# BRG1-knockout human HCT116 colorectal cancer cells after eight months versus early in culture [1-317 of 1271]

Deleting BRG1 (SMARCA4), the ATPase of the SWI/SNF chromatin remodelling complex, initially reduced the fitness of HCT116 colorectal cancer cells. A knockout clone was then kept in culture for eight months, during which its growth improved and it gained additional copies of chromosome 18. This comparison follows that single clone from the early time point to eight months.

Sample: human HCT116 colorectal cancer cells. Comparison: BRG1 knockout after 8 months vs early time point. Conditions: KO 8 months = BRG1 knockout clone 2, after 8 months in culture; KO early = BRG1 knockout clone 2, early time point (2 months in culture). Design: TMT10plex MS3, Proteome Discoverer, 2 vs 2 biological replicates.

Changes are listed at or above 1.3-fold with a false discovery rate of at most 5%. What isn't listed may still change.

Of 7052 proteins compared, 597 were higher and 674 lower in “KO 8 months” than in “KO early”.

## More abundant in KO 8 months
- CAV2 (Caveolin-2) [P51636]; 8.3x
- CAV1 (Caveolin-1) [Q03135]; 7.9x
- CAVIN1 (Caveolae-associated protein 1) [Q6NZI2]; 6.7x
- PDLIM1 (PDZ and LIM domain protein 1) [O00151]; 4.6x
- SLC2A3 (Solute carrier family 2, facilitated glucose transporter member 3) [P11169]; 4x
- TGM2 (Protein-glutamine gamma-glutamyltransferase 2) [P21980]; 3.9x
- LIMA1 (LIM domain and actin-binding protein 1) [Q9UHB6]; 3.9x
- SHROOM3 (Protein Shroom3) [Q8TF72]; 3.8x
- TGFB2 (Transforming growth factor beta-2 proprotein) [P61812]; 3.6x
- PKP2 (Plakophilin-2) [Q99959]; 3.2x
- KDF1 (Keratinocyte differentiation factor 1) [Q8NAX2]; 3.1x
- CRYBG1 (Beta/gamma crystallin domain-containing protein 1) [Q9Y4K1]; 3x
- AREG (Amphiregulin) [P15514]; 3x
- PHLDB2 (Pleckstrin homology-like domain family B member 2) [Q86SQ0]; 2.8x
- PRXL2C (Peroxiredoxin-like 2C) [Q7RTV5]; 2.8x
- MYO6 (Unconventional myosin-VI) [Q9UM54]; 2.8x
- THBS1 (Thrombospondin-1) [P07996]; 2.7x
- ANXA3 (Annexin A3) [P12429]; 2.7x
- SOCS6 (Suppressor of cytokine signaling 6) [O14544]; 2.7x
- USP14 (Ubiquitin carboxyl-terminal hydrolase 14) [P54578]; 2.6x
- MTM1 (Myotubularin) [Q13496]; 2.6x
- TUBB6 (Tubulin beta-6 chain) [Q9BUF5]; 2.6x
- MAPRE2 (Microtubule-associated protein RP/EB family member 2) [Q15555]; 2.5x
- RAB25 (Ras-related protein Rab-25) [P57735]; 2.5x
- LMAN1 (Protein ERGIC-53) [P49257]; 2.5x
- LAD1 (Ladinin-1) [O00515]; 2.5x
- ZCCHC2 (Zinc finger CCHC domain-containing protein 2) [Q9C0B9]; 2.5x
- F3 (Tissue factor) [P13726]; 2.4x
- EPCAM (Epithelial cell adhesion molecule) [P16422]; 2.4x
- EHD2 (EH domain-containing protein 2) [Q9NZN4]; 2.4x
- LCP1 (Plastin-2) [P13796]; 2.4x
- IL18 (Interleukin-18) [Q14116]; 2.3x
- VCAN (Versican core protein) [P13611]; 2.3x
- ARHGAP29 (Rho GTPase-activating protein 29) [Q52LW3]; 2.3x
- RAB31 (Ras-related protein Rab-31) [Q13636]; 2.3x
- ST14 (Suppressor of tumorigenicity 14 protein) [Q9Y5Y6]; 2.3x
- TMX3 (Protein disulfide-isomerase TMX3) [Q96JJ7]; 2.2x
- ALDH1A3 (Retinaldehyde dehydrogenase 3) [P47895]; 2.2x
- PSTPIP2 (Proline-serine-threonine phosphatase-interacting protein 2) [Q9H939]; 2.2x
- PTPN2 (Tyrosine-protein phosphatase non-receptor type 2) [P17706]; 2.2x
- RBPMS (RNA-binding protein with multiple splicing) [Q93062]; 2.2x
- AP1M2 (AP-1 complex subunit mu-2) [Q9Y6Q5]; 2.2x
- RAB3B (Ras-related protein Rab-3B) [P20337]; 2.2x
- RTTN (Rotatin) [Q86VV8]; 2.2x
- DNAJB4 (DnaJ homolog subfamily B member 4) [Q9UDY4]; 2.2x
- TMEM131L (Transmembrane protein 131-like) [A2VDJ0]; 2.1x
- EREG (Proepiregulin) [O14944]; 2.1x
- MYO5B (Unconventional myosin-Vb) [Q9ULV0]; 2.1x
- FAT1 (Protocadherin Fat 1) [Q14517]; 2.1x
- RHOBTB3 (Rho-related BTB domain-containing protein 3) [O94955]; 2.1x
- TXNL1 (Thioredoxin-like protein 1) [O43396]; 2x
- HMGCS1 (Hydroxymethylglutaryl-CoA synthase, cytoplasmic) [Q01581]; 2x
- ARK2N (Protein ARK2N) [Q96B23]; 2x
- HGFAC (Hepatocyte growth factor activator serine protease) [Q04756]; 2x
- CDA (Cytidine deaminase) [P32320]; 2x
- DYM (Dymeclin) [Q7RTS9]; 2x
- MAP1LC3B2 (Microtubule-associated protein 1 light chain 3 beta 2) [A6NCE7]; 2x
- ZNF516 (Zinc finger protein 516) [Q92618]; 2x
- CKMT1A (Creatine kinase U-type, mitochondrial) [P12532]; 2x
- NPC1 (NPC intracellular cholesterol transporter 1) [O15118]; 2x
- PLS1 (Plastin-1) [Q14651]; 2x
- FAM241B (Protein FAM241B) [Q96D05]; 2x
- TES (Testin) [Q9UGI8]; 2x
- F11R (Junctional adhesion molecule A) [Q9Y624]; 1.9x
- ABCB1 (ATP-dependent translocase ABCB1) [P08183]; 1.9x
- PLEK2 (Pleckstrin-2) [Q9NYT0]; 1.9x
- SERPINB5 (Serpin B5) [P36952]; 1.9x
- AFG3L2 (Mitochondrial inner membrane m-AAA protease component AFG3L2) [Q9Y4W6]; 1.9x
- TIMM21 (Mitochondrial import inner membrane translocase subunit Tim21) [Q9BVV7]; 1.9x
- C18orf32 (UPF0729 protein C18orf32) [Q8TCD1]; 1.9x
- CGN (Cingulin) [Q9P2M7]; 1.9x
- TWSG1 (Twisted gastrulation protein homolog 1) [Q9GZX9]; 1.9x
- ARG2 (Arginase-2, mitochondrial) [P78540]; 1.9x
- CA13 (Carbonic anhydrase 13) [Q8N1Q1]; 1.9x
- ESRP1 (Epithelial splicing regulatory protein 1) [Q6NXG1]; 1.9x
- TYMS (Thymidylate synthase) [P04818]; 1.9x
- NAPG (Gamma-soluble NSF attachment protein) [Q99747]; 1.9x
- UBE2S (Ubiquitin-conjugating enzyme E2 S) [Q16763]; 1.9x
- THOC1 (THO complex subunit 1) [Q96FV9]; 1.9x
- RDH10 (Retinol dehydrogenase 10) [Q8IZV5]; 1.9x
- PIP4K2A (Phosphatidylinositol 5-phosphate 4-kinase type-2 alpha) [P48426]; 1.9x
- SORT1 (Sortilin) [Q99523]; 1.9x
- UQCRB (Cytochrome b-c1 complex subunit 7) [P14927]; 1.9x
- FDFT1 (Squalene synthase) [P37268]; 1.9x
- MLKL (Mixed lineage kinase domain-like protein) [Q8NB16]; 1.9x
- ENOSF1 (Mitochondrial enolase superfamily member 1) [Q7L5Y1]; 1.8x
- NARS1 (Asparagine--tRNA ligase, cytoplasmic) [O43776]; 1.8x
- ADGRG6 (Adhesion G-protein coupled receptor G6) [Q86SQ4]; 1.8x
- CAVIN3 (Caveolae-associated protein 3) [Q969G5]; 1.8x
- ATG101 (Autophagy-related protein 101) [Q9BSB4]; 1.8x
- STOM (Stomatin) [P27105]; 1.8x
- RBBP8 (DNA endonuclease RBBP8) [Q99708]; 1.8x
- DHRS3 (Short-chain dehydrogenase/reductase 3) [O75911]; 1.8x
- TTC39C (Tetratricopeptide repeat protein 39C) [Q8N584]; 1.8x
- MSMO1 (Methylsterol monooxygenase 1) [Q15800]; 1.8x
- RNMT (mRNA cap guanine-N(7) methyltransferase) [O43148]; 1.8x
- SKA1 (SKA complex subunit 1) [Q96BD8]; 1.8x
- GPAT3 (Glycerol-3-phosphate acyltransferase 3) [Q53EU6]; 1.8x
- GRHL2 (Grainyhead-like protein 2 homolog) [Q6ISB3]; 1.8x
- UQCRQ (Cytochrome b-c1 complex subunit 8) [O14949]; 1.8x
- SLC7A6 (Y+L amino acid transporter 2) [Q92536]; 1.8x
- HMOX1 (Heme oxygenase 1) [P09601]; 1.8x
- KIF2C (Kinesin-like protein KIF2C) [Q99661]; 1.8x
- CDH1 (Cadherin-1) [P12830]; 1.8x
- CDKN2B (Cyclin-dependent kinase 4 inhibitor B) [P42772]; 1.8x
- CDC6 (Cell division control protein 6 homolog) [Q99741]; 1.8x
- DSC2 (Desmocollin-2) [Q02487]; 1.8x
- POLR3G (DNA-directed RNA polymerase III subunit RPC7) [O15318]; 1.7x
- TAGLN (Transgelin) [Q01995]; 1.7x
- RAD51AP1 (RAD51-associated protein 1) [Q96B01]; 1.7x
- APBB2 (Amyloid beta precursor protein binding family B member 2) [Q92870]; 1.7x
- MARK1 (Serine/threonine-protein kinase MARK1) [Q9P0L2]; 1.7x
- FGD4 (FYVE, RhoGEF and PH domain-containing protein 4) [Q96M96]; 1.7x
- EPG5 (Ectopic P granules protein 5 homolog) [Q9HCE0]; 1.7x
- ROCK1 (Rho-associated protein kinase 1) [Q13464]; 1.7x
- NKIRAS1 (NF-kappa-B inhibitor-interacting Ras-like protein 1) [Q9NYS0]; 1.7x
- DHCR24 (Delta(24)-sterol reductase) [Q15392]; 1.7x
- PLEKHG3 (Pleckstrin homology domain-containing family G member 3) [A1L390]; 1.7x
- DHCR7 (7-dehydrocholesterol reductase) [Q9UBM7]; 1.7x
- VAPA (Vesicle-associated membrane protein-associated protein A) [Q9P0L0]; 1.7x
- MRPL37 (Large ribosomal subunit protein mL37) [Q9BZE1]; 1.7x
- SUV39H1 (Histone-lysine N-methyltransferase SUV39H1) [O43463]; 1.7x
- CHAC2 (Glutathione-specific gamma-glutamylcyclotransferase 2) [Q8WUX2]; 1.7x
- MET (Hepatocyte growth factor receptor) [P08581]; 1.7x
- GCLM (Glutamate--cysteine ligase regulatory subunit) [P48507]; 1.7x
- PRELID1 (PRELI domain-containing protein 1, mitochondrial) [Q9Y255]; 1.7x
- VPS4B (Vacuolar protein sorting-associated protein 4B) [O75351]; 1.7x
- MBP (Myelin basic protein) [P02686]; 1.7x
- CCNDBP1 (Cyclin-D1-binding protein 1) [O95273]; 1.7x
- MBD2 (Methyl-CpG-binding domain protein 2) [Q9UBB5]; 1.7x
- THOC7 (THO complex subunit 7) [Q6I9Y2]; 1.7x
- PIAS2 (E3 SUMO-protein ligase PIAS2) [O75928]; 1.7x
- CTDP1 (RNA polymerase II subunit A C-terminal domain phosphatase) [Q9Y5B0]; 1.7x
- ABLIM1 (Actin-binding LIM protein 1) [O14639]; 1.7x
- FAM83F (Protein FAM83F) [Q8NEG4]; 1.7x
- PKP3 (Plakophilin-3) [Q9Y446]; 1.7x
- UQCRC2 (Cytochrome b-c1 complex subunit 2, mitochondrial) [P22695]; 1.7x
- CCNB1 (G2/mitotic-specific cyclin-B1) [P14635]; 1.7x
- MRPL16 (Large ribosomal subunit protein uL16m) [Q9NX20]; 1.7x
- YES1 (Tyrosine-protein kinase Yes) [P07947]; 1.7x
- MRPL33 (Large ribosomal subunit protein bL33m) [O75394]; 1.7x
- THOC5 (THO complex subunit 5) [Q13769]; 1.7x
- ME2 (NAD-dependent malic enzyme, mitochondrial) [P23368]; 1.7x
- UCK2 (Uridine-cytidine kinase 2) [Q9BZX2]; 1.7x
- AFF1 (AF4/FMR2 family member 1) [P51825]; 1.7x
- NECAP1 (Adaptin ear-binding coat-associated protein 1) [Q8NC96]; 1.7x
- REL (Proto-oncogene c-Rel) [Q04864]; 1.7x
- PPP4R1 (Serine/threonine-protein phosphatase 4 regulatory subunit 1) [Q8TF05]; 1.7x
- GABARAPL2 (Gamma-aminobutyric acid receptor-associated protein-like 2) [P60520]; 1.7x
- PBK (Lymphokine-activated killer T-cell-originated protein kinase) [Q96KB5]; 1.7x
- PROM1 (Prominin-1) [O43490]; 1.7x
- EPS8L1 (Epidermal growth factor receptor kinase substrate 8-like protein 1) [Q8TE68]; 1.7x
- RAB12 (Ras-related protein Rab-12) [Q6IQ22]; 1.6x
- SLC27A2 (Long-chain fatty acid transport protein 2) [O14975]; 1.6x
- TMUB2 (Transmembrane and ubiquitin-like domain-containing protein 2) [Q71RG4]; 1.6x
- SCARB1 (Scavenger receptor class B member 1) [Q8WTV0]; 1.6x
- JUP (Junction plakoglobin) [P14923]; 1.6x
- SPIRE1 (Protein spire homolog 1) [Q08AE8]; 1.6x

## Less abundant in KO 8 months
- AP3S2 (AP-3 complex subunit sigma-2) [P59780]; 5.4x
- KRT7 (Keratin, type II cytoskeletal 7) [P08729]; 4.4x
- ERO1B (ERO1-like protein beta) [Q86YB8]; 3.9x
- GPC4 (Glypican-4) [O75487]; 3.8x
- NES (Nestin) [P48681]; 3.5x
- S100A4 (Protein S100-A4) [P26447]; 3.5x
- ITGB4 (Integrin beta-4) [P16144]; 3.4x
- ALCAM (CD166 antigen) [Q13740]; 3.3x
- SRD5A3 (Polyprenal reductase) [Q9H8P0]; 3.2x
- ICAM1 (Intercellular adhesion molecule 1) [P05362]; 3.1x
- AHR (Aryl hydrocarbon receptor) [P35869]; 3x
- ADIRF (Adipogenesis regulatory factor) [Q15847]; 2.9x
- TM7SF2 (Delta(14)-sterol reductase TM7SF2) [O76062]; 2.9x
- WNT16 (Protein Wnt-16) [Q9UBV4]; 2.9x
- PEAK1 (Inactive tyrosine-protein kinase PEAK1) [Q9H792]; 2.8x
- MMP15 (Matrix metalloproteinase-15) [P51511]; 2.7x
- PLAUR (Urokinase plasminogen activator surface receptor) [Q03405]; 2.7x
- BCAM (Basal cell adhesion molecule) [P50895]; 2.6x
- SDHAF4 (Succinate dehydrogenase assembly factor 4, mitochondrial) [Q5VUM1]; 2.6x
- RBP1 (Retinol-binding protein 1) [P09455]; 2.6x
- KITLG (Kit ligand) [P21583]; 2.5x
- GPX1 (Glutathione peroxidase 1) [P07203]; 2.5x
- BDH2 (Dehydrogenase/reductase SDR family member 6) [Q9BUT1]; 2.5x
- NCBP2AS2 (Protein NCBP2AS2) [Q69YL0]; 2.5x
- DUSP4 (Dual specificity protein phosphatase 4) [Q13115]; 2.5x
- MT2A (Metallothionein-2) [P02795]; 2.5x
- CORO1A (Coronin-1A) [P31146]; 2.5x
- SHFL (Shiftless antiviral inhibitor of ribosomal frameshifting protein) [Q9NUL5]; 2.4x
- DPYSL3 (Dihydropyrimidinase-related protein 3) [Q14195]; 2.4x
- WARS2 (Tryptophan--tRNA ligase, mitochondrial) [Q9UGM6]; 2.4x
- PRRX2 (Paired mesoderm homeobox protein 2) [Q99811]; 2.4x
- CD109 (CD109 antigen) [Q6YHK3]; 2.4x
- SYT1 (Synaptotagmin-1) [P21579]; 2.3x
- H2AC21 (Histone H2A type 2-B) [Q8IUE6]; 2.3x
- LHPP (Phospholysine phosphohistidine inorganic pyrophosphate phosphatase) [Q9H008]; 2.3x
- DAG1 (Dystroglycan 1) [Q14118]; 2.3x
- VIM (Vimentin) [P08670]; 2.3x
- TNFRSF6B (Tumor necrosis factor receptor superfamily member 6B) [O95407]; 2.3x
- CD44 (CD44 antigen) [P16070]; 2.3x
- GLDC (Glycine dehydrogenase (decarboxylating), mitochondrial) [P23378]; 2.3x
- CLIC3 (Chloride intracellular channel protein 3) [O95833]; 2.3x
- DDAH2 (Putative hydrolase DDAH2) [O95865]; 2.2x
- KAT2A (Histone acetyltransferase KAT2A) [Q92830]; 2.2x
- NQO1 (NAD(P)H dehydrogenase [quinone] 1) [P15559]; 2.2x
- ABCD1 (ATP-binding cassette sub-family D member 1) [P33897]; 2.2x
- HMGA2 (High mobility group protein HMGI-C) [P52926]; 2.2x
- ANK2 (Ankyrin-2) [Q01484]; 2.1x
- CRIP2 (Cysteine-rich protein 2) [P52943]; 2.1x
- ACSF2 (Medium-chain acyl-CoA ligase ACSF2, mitochondrial) [Q96CM8]; 2.1x
- BACC1 (BPTF-associated chromatin complex component 1) [Q8IXM2]; 2.1x
- SLC27A1 (Long-chain fatty acid transport protein 1) [Q6PCB7]; 2.1x
- PDCD4 (Programmed cell death protein 4) [Q53EL6]; 2.1x
- KCTD12 (BTB/POZ domain-containing protein KCTD12) [Q96CX2]; 2.1x
- SESTD1 (SEC14 domain and spectrin repeat-containing protein 1) [Q86VW0]; 2.1x
- NECTIN3 (Nectin-3) [Q9NQS3]; 2.1x
- MCCC2 (Methylcrotonoyl-CoA carboxylase beta chain, mitochondrial) [Q9HCC0]; 2.1x
- DGLUCY (D-glutamate cyclase, mitochondrial) [Q7Z3D6]; 2.1x
- PLCD1 (1-phosphatidylinositol 4,5-bisphosphate phosphodiesterase delta-1) [P51178]; 2.1x
- RASSF2 (Ras association domain-containing protein 2) [P50749]; 2x
- ZFP36L1 (mRNA decay activator protein ZFP36L1) [Q07352]; 2x
- FOXC1 (Forkhead box protein C1) [Q12948]; 2x
- CD59 (CD59 glycoprotein) [P13987]; 2x
- PPP3CA (Protein phosphatase 3 catalytic subunit alpha) [Q08209]; 2x
- CAPN15 (Calpain-15) [O75808]; 2x
- OPLAH (5-oxoprolinase) [O14841]; 2x
- S100A16 (Protein S100-A16) [Q96FQ6]; 2x
- PALM (Paralemmin-1) [O75781]; 2x
- LGALS8 (Galectin-8) [O00214]; 2x
- SYTL1 (Synaptotagmin-like protein 1) [Q8IYJ3]; 2x
- ZNF618 (Zinc finger protein 618) [Q5T7W0]; 2x
- PDLIM5 (PDZ and LIM domain protein 5) [Q96HC4]; 2x
- PEG10 (Retrotransposon-derived protein PEG10) [Q86TG7]; 2x
- VWA5A (von Willebrand factor A domain-containing protein 5A) [O00534]; 1.9x
- S100A2 (Protein S100-A2) [P29034]; 1.9x
- GSTT2 (Glutathione S-transferase theta-2) [P0CG29]; 1.9x
- MT1E (Metallothionein-1E) [P04732]; 1.9x
- CPOX (Oxygen-dependent coproporphyrinogen-III oxidase, mitochondrial) [P36551]; 1.9x
- CLYBL (Citramalyl-CoA lyase, mitochondrial) [Q8N0X4]; 1.9x
- TOP1MT (DNA topoisomerase I, mitochondrial) [Q969P6]; 1.9x
- TANK (TRAF family member-associated NF-kappa-B activator) [Q92844]; 1.9x
- FKBP7 (Peptidyl-prolyl cis-trans isomerase FKBP7) [Q9Y680]; 1.9x
- VSNL1 (Visinin-like protein 1) [P62760]; 1.9x
- MARCKS (Myristoylated alanine-rich C-kinase substrate) [P29966]; 1.9x
- CAMK1D (Calcium/calmodulin-dependent protein kinase type 1D) [Q8IU85]; 1.9x
- DCUN1D3 (DCN1-like protein 3) [Q8IWE4]; 1.9x
- IRF2BPL (Probable E3 ubiquitin-protein ligase IRF2BPL) [Q9H1B7]; 1.9x
- ACSL5 (Long-chain-fatty-acid--CoA ligase 5) [Q9ULC5]; 1.9x
- PYGB (Glycogen phosphorylase, brain form) [P11216]; 1.9x
- OGDHL (2-oxoglutarate dehydrogenase-like, mitochondrial) [Q9ULD0]; 1.9x
- LIMD2 (LIM domain-containing protein 2) [Q9BT23]; 1.9x
- FN3K (Fructosamine-3-kinase) [Q9H479]; 1.9x
- MAOB (Amine oxidase [flavin-containing] B) [P27338]; 1.9x
- APOBEC3G (DNA dC->dU-editing enzyme APOBEC-3G) [Q9HC16]; 1.9x
- ZKSCAN8 (Zinc finger protein with KRAB and SCAN domains 8) [Q15776]; 1.9x
- IGF2BP3 (Insulin-like growth factor 2 mRNA-binding protein 3) [O00425]; 1.9x
- S100A6 (Protein S100-A6) [P06703]; 1.9x
- CAP2 (Adenylyl cyclase-associated protein 2) [P40123]; 1.9x
- NDRG1 (Protein NDRG1) [Q92597]; 1.9x
- ITGA3 (Integrin alpha-3) [P26006]; 1.9x
- GSDME (Gasdermin-E) [O60443]; 1.9x
- CLDN4 (Claudin-4) [O14493]; 1.9x
- CRIP1 (Cysteine-rich protein 1) [P50238]; 1.9x
- SELENOH (Selenoprotein H) [Q8IZQ5]; 1.9x
- ZNF503 (Zinc finger protein 503) [Q96F45]; 1.8x
- CPNE7 (Copine-7) [Q9UBL6]; 1.8x
- APAF1 (Apoptotic protease-activating factor 1) [O14727]; 1.8x
- ACSS2 (Acetyl-coenzyme A synthetase, cytoplasmic) [Q9NR19]; 1.8x
- RBKS (Ribokinase) [Q9H477]; 1.8x
- SUSD2 (Sushi domain-containing protein 2) [Q9UGT4]; 1.8x
- KRT20 (Keratin, type I cytoskeletal 20) [P35900]; 1.8x
- PABIR2 (PABIR family member 2) [Q7Z309]; 1.8x
- SSBP3 (Single-stranded DNA-binding protein 3) [Q9BWW4]; 1.8x
- CTHRC1 (Collagen triple helix repeat-containing protein 1) [Q96CG8]; 1.8x
- MSLN (Mesothelin) [Q13421]; 1.8x
- HMGN5 (High mobility group nucleosome-binding domain-containing protein 5) [P82970]; 1.8x
- PYGL (Glycogen phosphorylase, liver form) [P06737]; 1.8x
- PURB (Transcriptional regulator protein Pur-beta) [Q96QR8]; 1.8x
- TRIM38 (E3 ubiquitin-protein ligase TRIM38) [O00635]; 1.8x
- AHNAK2 (Protein AHNAK2) [Q8IVF2]; 1.8x
- SMARCA4 (SWI/SNF-related matrix-associated actin-dependent regulator of chromatin subfamily A member 4) [P51532]; 1.8x
- PHF2 (Lysine-specific demethylase PHF2) [O75151]; 1.8x
- TSC22D1 (TSC22 domain family protein 1) [Q15714]; 1.8x
- TUBB3 (Tubulin beta-3 chain) [Q13509]; 1.8x
- ASMTL (Probable bifunctional dTTP/UTP pyrophosphatase/methyltransferase protein) [O95671]; 1.8x
- CRAT (Carnitine O-acetyltransferase) [P43155]; 1.8x
- TIAM1 (Rho guanine nucleotide exchange factor TIAM1) [Q13009]; 1.8x
- PPP1R9A (Neurabin-1) [Q9ULJ8]; 1.8x
- PPP1R18 (Phostensin) [Q6NYC8]; 1.8x
- ZKSCAN1 (Zinc finger protein with KRAB and SCAN domains 1) [P17029]; 1.8x
- ARHGEF40 (Rho guanine nucleotide exchange factor 40) [Q8TER5]; 1.8x
- AGA (N(4)-(beta-N-acetylglucosaminyl)-L-asparaginase) [P20933]; 1.8x
- MRS2 (Magnesium transporter MRS2 homolog, mitochondrial) [Q9HD23]; 1.8x
- MRC2 (C-type mannose receptor 2) [Q9UBG0]; 1.8x
- NUCKS1 (Nuclear ubiquitous casein and cyclin-dependent kinase substrate 1) [Q9H1E3]; 1.8x
- SAP30L (Histone deacetylase complex subunit SAP30L) [Q9HAJ7]; 1.7x
- ITGA6 (Integrin alpha-6) [P23229]; 1.7x
- S100A3 (Protein S100-A3) [P33764]; 1.7x
- SIAE (Sialate O-acetylesterase) [Q9HAT2]; 1.7x
- SH3BGRL (Adapter SH3BGRL) [O75368]; 1.7x
- TMX4 (Thioredoxin-related transmembrane protein 4) [Q9H1E5]; 1.7x
- GAA (Lysosomal alpha-glucosidase) [P10253]; 1.7x
- MICAL1 ([F-actin]-monooxygenase MICAL1) [Q8TDZ2]; 1.7x
- ZNF627 (Zinc finger protein 627) [Q7L945]; 1.7x
- MACROD1 (ADP-ribose glycohydrolase MACROD1) [Q9BQ69]; 1.7x
- FN1 (Fibronectin) [P02751]; 1.7x
- SPRY4 (Protein sprouty homolog 4) [Q9C004]; 1.7x
- CARS2 (Probable cysteine--tRNA ligase, mitochondrial) [Q9HA77]; 1.7x
- OCIAD2 (OCIA domain-containing protein 2) [Q56VL3]; 1.7x
- SLFN5 (Schlafen family member 5) [Q08AF3]; 1.7x
- CADM4 (Cell adhesion molecule 4) [Q8NFZ8]; 1.7x
- CLGN (Calmegin) [O14967]; 1.7x
- FNBP1L (Formin-binding protein 1-like) [Q5T0N5]; 1.7x
- TPP1 (Tripeptidyl-peptidase 1) [O14773]; 1.7x
- PCGF2 (Polycomb group RING finger protein 2) [P35227]; 1.7x
- GPX4 (Phospholipid hydroperoxide glutathione peroxidase GPX4) [P36969]; 1.7x
- CYB5A (Cytochrome b5) [P00167]; 1.7x
- ACY1 (Aminoacylase-1) [Q03154]; 1.7x
- MARCKSL1 (MARCKS-related protein) [P49006]; 1.7x
- VWA5B2 (von Willebrand factor A domain-containing protein 5B2) [Q8N398]; 1.7x

Caveolae components caveolin-1, caveolin-2 and CAVIN1 rise, together with epithelial proteins such as EPCAM, RAB25 and amphiregulin, while nestin and ERO1B fall; for many of these the late knockout cells move back toward the levels seen in parental cells. Because one clone is followed through time, these changes reflect its adaptation and karyotype evolution in culture rather than a defined treatment.